**Neutral lipids of human abdominal subcutaneous white adipose tissue**

Abdominal white adipose tissue from healthy adult women was extracted with a three-phase solvent system. This page covers the hexane layer, which collects neutral lipids such as triacylglycerols and diacylglycerols, analysed by reversed-phase LC-MS/MS in positive mode. Adipocytes store fatty acids as triacylglycerols in lipid droplets, and the study is concerned with how short- and medium-chain fatty acids are stored and mobilized compared with long-chain ones.

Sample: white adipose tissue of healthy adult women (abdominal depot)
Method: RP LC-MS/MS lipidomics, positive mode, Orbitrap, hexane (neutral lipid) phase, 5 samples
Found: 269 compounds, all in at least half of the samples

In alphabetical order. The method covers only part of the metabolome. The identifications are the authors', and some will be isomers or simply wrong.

Coenzyme Q10; DG 12:0_18:2; DG 14:0_18:2; DG 16:0_16:1; DG 16:0_18:1; DG 16:0_18:2; DG 16:0_18:3; DG 16:0_20:4; DG 16:0_22:6; DG 16:1_18:1; DG 16:1_18:2; DG 17:0_18:1; DG 17:1_18:1; DG 18:0_18:1; DG 18:0_20:4.
DG 18:1_18:1; DG 18:1_18:2; DG 18:1_18:3; DG 18:1_20:1; DG 18:1_20:4; DG 18:2_18:2; TG 10:0_12:0_14:0; TG 10:0_12:0_18:1; TG 10:0_12:0_18:2; TG 10:0_12:1_18:2; TG 10:0_14:0_16:0; TG 10:0_15:0_17:0; TG 10:0_15:0_18:2; TG 10:0_15:0_18:3; TG 10:0_16:0_17:1.
TG 10:0_16:1_18:1; TG 10:0_16:1_18:3; TG 10:0_18:2_20:4; TG 11:0_14:0_18:1; TG 11:0_18:1_18:3; TG 12:0_12:0_18:1; TG 12:0_14:0_15:0; TG 12:0_14:0_16:0; TG 12:0_14:0_18:1; TG 12:0_14:0_18:2; TG 12:0_14:0_22:6; TG 12:0_14:1_16:1; TG 12:0_14:1_18:2; TG 12:0_15:0_16:0; TG 12:0_15:0_18:1.
TG 12:0_15:0_18:2; TG 12:0_15:0_18:3; TG 12:0_16:0_17:1; TG 12:0_16:0_18:1; TG 12:0_16:0_18:3; TG 12:0_16:0_20:4; TG 12:0_16:0_22:6; TG 12:0_16:1_18:1; TG 12:0_16:1_18:2; TG 12:0_16:1_20:4; TG 12:0_17:0_14:1; TG 12:0_18:2_18:3; TG 12:0_18:2_22:6; TG 12:1_12:1_16:1; TG 12:1_12:1_18:2.
TG 12:1_14:1_18:1; TG 13:0_16:0_18:3; TG 13:0_18:2_18:2; TG 13:1_18:2_18:3; TG 14:0_14:0_16:0; TG 14:0_15:0_12:1; TG 14:0_15:0_14:1; TG 14:0_15:0_16:0; TG 14:0_15:0_18:1; TG 14:0_15:0_18:2; TG 14:0_15:0_22:6; TG 14:0_16:0_16:0; TG 14:0_16:0_16:1; TG 14:0_16:0_17:0; TG 14:0_16:0_17:1.
TG 14:0_16:0_18:1; TG 14:0_16:0_18:2; TG 14:0_16:0_18:3; TG 14:0_16:0_22:6; TG 14:0_17:1_18:1; TG 14:0_18:1_18:2; TG 14:0_18:1_18:3; TG 14:0_18:2_18:3; TG 14:1_14:1_18:2; TG 14:1_15:1_16:1; TG 14:1_16:1_17:1; TG 14:1_16:1_18:1; TG 14:1_16:1_18:2; TG 14:1_16:1_20:4; TG 14:1_17:1_18:1.
TG 14:1_17:1_18:2; TG 14:1_18:1_18:2; TG 15:0_14:1_16:1; TG 15:0_16:0_18:0; TG 15:0_16:0_18:1; TG 15:0_16:0_18:2; TG 15:0_16:0_22:0; TG 15:0_16:1_18:1; TG 15:0_16:1_18:3; TG 15:0_18:0_22:1; TG 15:0_18:1_18:3; TG 15:0_18:2_22:6; TG 15:1_18:2_18:3; TG 16:0_14:1_18:1; TG 16:0_14:1_20:2.
TG 16:0_14:1_22:6; TG 16:0_16:0_17:1; TG 16:0_16:0_18:0; TG 16:0_16:0_18:2; TG 16:0_16:0_22:6; TG 16:0_16:1_18:1; TG 16:0_16:1_18:3; TG 16:0_16:1_20:5; TG 16:0_16:1_22:6; TG 16:0_17:0_18:0; TG 16:0_17:0_18:1; TG 16:0_17:1_18:1; TG 16:0_18:0_17:1; TG 16:0_18:0_18:0; TG 16:0_18:0_18:1.
TG 16:0_18:0_18:2; TG 16:0_18:0_19:0; TG 16:0_18:0_22:6; TG 16:0_18:0_23:0; TG 16:0_18:0_24:0; TG 16:0_18:1_18:2; TG 16:0_18:1_18:3; TG 16:0_18:1_20:4; TG 16:0_18:1_25:1; TG 16:0_18:1_26:0; TG 16:0_18:1_26:1; TG 16:0_18:2_16:3; TG 16:0_18:2_18:2; TG 16:0_18:2_18:3; TG 16:0_18:2_22:5.
TG 16:0_18:3_22:6; TG 16:0_19:0_18:2; TG 16:0_20:3_22:6; TG 16:0_22:6_22:6; TG 16:0_24:0_18:2; TG 16:1_16:1_18:1; TG 16:1_16:1_22:6; TG 16:1_18:1_18:1; TG 16:1_18:1_18:2; TG 16:1_18:1_18:3; TG 16:1_18:1_20:4; TG 16:1_18:1_20:5; TG 16:1_18:1_22:6; TG 16:1_18:2_18:2; TG 16:1_18:2_18:3.
TG 16:1_18:2_20:5; TG 16:1_18:2_22:6; TG 17:0_16:1_18:1; TG 17:0_16:1_18:2; TG 17:0_17:0_18:0; TG 17:0_18:0_18:1; TG 17:0_18:0_20:0; TG 17:0_18:1_18:2; TG 17:0_18:1_18:3; TG 17:0_18:1_20:4; TG 17:0_18:1_22:1; TG 17:0_18:1_22:6; TG 17:0_22:0_18:1; TG 17:1_18:0_18:1; TG 17:1_18:1_18:1.
TG 17:1_18:1_18:2; TG 17:1_18:1_20:1; TG 17:1_18:1_22:6; TG 17:1_18:2_18:2; TG 18:0_17:1_20:1; TG 18:0_18:0_17:1; TG 18:0_18:0_18:2 or TG 18:0_18:1_18:1; TG 18:0_18:0_20:0; TG 18:0_18:1_18:2; TG 18:0_18:1_18:3; TG 18:0_18:1_19:1; TG 18:0_18:1_20:1; TG 18:0_18:1_20:4; TG 18:0_18:1_22:2; TG 18:0_18:1_22:5.
TG 18:0_18:1_22:6; TG 18:0_19:0_18:1; TG 18:0_19:0_18:2; TG 18:0_20:0_17:1; TG 18:0_20:0_18:1; TG 18:0_20:0_20:0; TG 18:0_22:0_18:1 or TG 16:0_18:1_24:0; TG 18:0_23:0_18:1 or TG 16:0_18:1_25:0; TG 18:0_25:0_18:1; TG 18:0_26:0_18:1; TG 18:1_18:1_19:1; TG 18:1_18:1_20:1; TG 18:1_18:1_22:4; TG 18:1_18:1_25:1; TG 18:1_18:2_18:2.
TG 18:1_18:2_18:3; TG 18:1_18:2_19:2; TG 18:1_18:2_20:3; TG 18:1_18:2_20:4; TG 18:1_18:2_20:5; TG 18:1_18:2_22:1; TG 18:1_18:2_22:4; TG 18:1_18:2_22:5; TG 18:1_18:2_23:0; TG 18:1_18:2_24:0; TG 18:1_18:2_24:1; TG 18:1_18:2_24:2; TG 18:1_18:2_26:2; TG 18:1_18:3_22:5; TG 18:1_19:1_18:2.
TG 18:1_19:1_20:1; TG 18:1_19:1_20:3; TG 18:1_20:1_18:2; TG 18:1_20:1_22:1; TG 18:1_20:1_22:5; TG 18:1_20:1_24:1; TG 18:1_20:3_22:5; TG 18:1_20:4_22:6; TG 18:1_22:1_24:1; TG 18:1_22:4_22:6; TG 18:1_25:1_18:2; TG 18:1_26:1_18:2; TG 18:2_18:2_18:3; TG 18:2_18:2_22:6; TG 18:2_18:3_20:4.
TG 18:2_18:3_22:6; TG 18:2_20:3_22:4; TG 19:0_18:1_18:2; TG 20:0_18:1_20:4; TG 20:0_18:1_22:4; TG 20:5_16:1_18:2; TG 24:0_18:1_18:3; TG 24:0_18:1_20:3; TG 25:0_18:1_18:1; TG 25:0_18:1_18:2; TG 25:0_18:1_20:1; TG 26:0_18:1_18:2; TG 26:0_18:1_20:1; TG 4:0_12:0_18:2; TG 4:0_14:0_16:0.
TG 4:0_14:0_18:3; TG 4:0_15:0_16:0; TG 4:0_16:0_18:0; TG 4:0_16:0_18:1; TG 4:0_16:0_20:3; TG 4:0_16:0_20:4; TG 4:0_16:0_22:5; TG 4:0_16:1_18:1; TG 4:0_17:1_18:1; TG 4:0_18:1_18:3; TG 4:0_18:2_18:2; TG 6:0_12:0_18:2; TG 6:0_14:0_16:0; TG 6:0_15:0_18:1; TG 6:0_16:0_16:0.
TG 6:0_16:0_18:2; TG 6:0_16:0_22:6; TG 6:0_18:1_18:2; TG 8:0_10:0_16:0; TG 8:0_10:0_18:1; TG 8:0_12:0_14:0; TG 8:0_12:0_18:1; TG 8:0_14:0_16:0; TG 8:0_15:0_16:0; TG 8:0_16:0_16:1; TG 8:0_16:0_17:1; TG 8:0_16:0_18:2; TG 9:0_12:0_18:2; TG 9:0_12:0_22:6.

Triacylglycerols account for nearly every identification, with diacylglycerols and coenzyme Q10 making up the rest. Many triacylglycerols carry short or medium acyl chains such as 4:0, 8:0, 10:0 and 12:0 alongside long-chain fatty acids, which bears on the study's question about short- and medium-chain fatty acid storage. Individual chain assignments come from fragment spectra and some are ambiguous, as a few entries list alternative compositions.